**Pdss1, All trans-polyprenyl-diphosphate synthase PDSS1, Mus musculus**

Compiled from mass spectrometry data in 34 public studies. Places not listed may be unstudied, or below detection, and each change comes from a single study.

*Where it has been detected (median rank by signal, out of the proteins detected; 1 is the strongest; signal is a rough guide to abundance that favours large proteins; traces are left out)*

  small intestine | rank 1000 of 6900 (1 study)
  brown adipose tissue | rank 3000 of 7900 (1 study)
  embryonic stem cells | rank 2600 of 4800 (3 studies, 1100 to 5500)
  intestinal organoids | rank 2700 of 4400 (2 studies, 1800 to 3600)
  NIH-3T3 cells | rank 4000 of 6800 (1 study)
  ML-1 cells | rank 4100 of 7100 (1 study)
  Neuro-2a cells | rank 4400 of 7200 (2 studies, 4200 to 4700)
  heart | rank 4000 of 5900 (1 study)
  CD8+ T cells | rank 4800 of 7900 (1 study)
  IMG microglial cells | rank 5400 of 8300 (1 study)
  colon | rank 5900 of 9400 (2 studies, 5700 to 6200)
  subcutaneous adipose tissue | rank 5800 of 8700 (1 study)
  liver | rank 6000 of 8600 (3 studies, 3400 to 6200)
  primary neurons | rank 6200 of 9200 (1 study)

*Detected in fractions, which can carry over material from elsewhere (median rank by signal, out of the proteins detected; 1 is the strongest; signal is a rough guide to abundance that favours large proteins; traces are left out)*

  brown adipocytes, mitochondria | rank 420 of 3200 (1 study)

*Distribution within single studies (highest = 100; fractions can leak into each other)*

  fractions of 4T1 cells: blebbisomes 100, motile vesicles 80, 2800 g pellet 12, large extracellular vesicles 11

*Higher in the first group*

  splenic CD23+ B cells from mice, purified and stimulated in vitro; TLR9 ligand added vs none, in wild-type B cells stimulated with anti-IgM and anti-CD40: 1.8-fold (n=4)
  splenic CD23+ B cells from mice, purified and stimulated in vitro; TLR9 ligand added vs none, in Rock1 knockout B cells stimulated with anti-IgM and anti-CD40: 1.6-fold (n=4)
  primary CD4+ T cells from mice transduced with an empty vector; CD3/CD28 activation for 48 h vs non-stimulated, empty vector: 1.6-fold (n=4)
  CD8+ T cells from wild-type mice; CD3/CD28 stimulation for 48 h vs not stimulated, Foxk1 knockout: quantified only in KO 48 h (n=4)
  EpCAM+ colonic epithelial cells sorted from distal colon of C57BL/6 mice; CRM12 C. rodentium-attached cells (6 dpi) vs uninfected: 1.5-fold (n=3)
  mouse embryonic fibroblasts and early iPSC colonies during reprogramming with Yamanaka factors; CYLD-deficient vs wild-type, day 4 of reprogramming: 1.5-fold (n=3)
  mouse embryonic fibroblasts and early iPSC colonies during reprogramming with Yamanaka factors; day 3 vs day 0 of reprogramming, wild-type: 1.9-fold (n=3)
  mouse embryonic fibroblasts and early iPSC colonies during reprogramming with Yamanaka factors; day 3 vs day 0 of reprogramming, CYLD-deficient: 2-fold (n=3)
  immortalized mouse embryonic fibroblasts; Clpp knockout plus Lonp1 knockdown vs control: quantified only in CLPP KO + LONP1 KD (n=3)
  immortalized mouse embryonic fibroblasts; Lonp1 siRNA knockdown vs non-targeting siRNA, both in Clpp knockout cells: quantified only in CLPP KO + LONP1 KD (n=3)
  ultrapure mitochondria isolated from hearts of 17-week-old mice; Ssbp1 knockout vs control: 4.1-fold (n=5)
  immortalized mouse macrophages (wild type); LPS (24 h) vs untreated: 4.1-fold (n=3)
  intestinal epithelial cells isolated from the colon of mice; wild-type Citrobacter rodentium infection vs uninfected: 1.5-fold (n=2)
  subcutaneous white adipose tissue of male C57BL/6J mice; cold (5 °C) vs thermoneutral (30 °C), 3 weeks: quantified only in sWAT cold (n=5)

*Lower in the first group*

  splenic follicular B cells from mice, sorted and activated in culture with anti-IgM and IL-4 for 24 h; Myc knockout vs control: quantified only in Control (n=3)
  EpCAM+ colonic epithelial cells sorted from distal colon of C57BL/6 mice; C. rodentium-attached vs non-attached cells, wild-type infection at 6 dpi: 1.9-fold (n=3)
  EpCAM+ colonic epithelial cells sorted from distal colon of C57BL/6 mice; C. rodentium-attached vs non-attached cells, CRM12 infection at 6 dpi: 1.5-fold (n=3)
  RAW264.7-Dox-Cas9 mouse macrophage cells with Cas9 induced by doxycycline; Psmb7 knockout vs ROSA control knockout, both stimulated with LPS: 1.9-fold (n=3)

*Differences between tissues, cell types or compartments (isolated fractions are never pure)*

  extracellular vesicles from mouse 4T1 breast cancer cells; MoVes vs small EVs: quantified only in MoVes (n=3)
  extracellular vesicles from mouse 4T1 breast cancer cells; MoVes vs large EVs: 6.4-fold higher (n=3)